**GSTF3, Glutathione S-transferase F3, Arabidopsis thaliana**

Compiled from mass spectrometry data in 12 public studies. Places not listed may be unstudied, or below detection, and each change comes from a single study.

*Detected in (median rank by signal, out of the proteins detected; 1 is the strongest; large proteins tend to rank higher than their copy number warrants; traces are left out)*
shoot  no. 70 of 6100 (2 studies, 48 to 92)
root  no. 110 of 7600 (3 studies, 24 to 2200)
seed  no. 620 of 1400 (3 studies, 500 to 800)
whole plant  no. 4100 of 8500 (2 studies, 3400 to 4700)

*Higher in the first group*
pNHP1 line vs wild type [leaves of 28-day-old Arabidopsis thaliana plants]: 3.8-fold (n=3)
pNHP2 line vs wild type [leaves of 28-day-old Arabidopsis thaliana plants]: 4.4-fold (n=3)
imbibed (48 h) vs after-ripened seeds, monosomal fraction [seeds of Arabidopsis thaliana accession Cvi-0]: 6.9-fold (n=3)
Cvi-0 vs Col-0, imbibed seeds, monosomal fraction [seeds of Arabidopsis thaliana accession Cvi-0 vs seeds of Arabidopsis thaliana accession Col-0]: 3.6-fold (n=3)
snap33-1 mutant vs wild type [12-day-old Arabidopsis thaliana seedlings]: 6.2-fold (n=3)
carbon starvation vs control with carbon [Arabidopsis thaliana Col-0 plants]: quantified only in carbon starvation (n=4)
carbon starvation vs control with carbon, in atg5 knockout [Arabidopsis thaliana plants]: quantified only in atg5 carbon starvation (n=4)
carbon starvation vs control with carbon, in atg7 knockout [Arabidopsis thaliana plants]: quantified only in atg7 carbon starvation (n=4)
carbon starvation vs control with carbon, in atg8 nine-gene mutant [Arabidopsis thaliana plants]: quantified only in atg8 carbon starvation (n=4)

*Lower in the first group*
G. diazotrophicus PAL5 volatiles (21 days) vs no volatiles [roots of Arabidopsis thaliana seedlings]: quantified only in control (n=3)
48 h vs 26 h after imbibition [seeds of Arabidopsis thaliana Col-0]: 2.2-fold (n=3)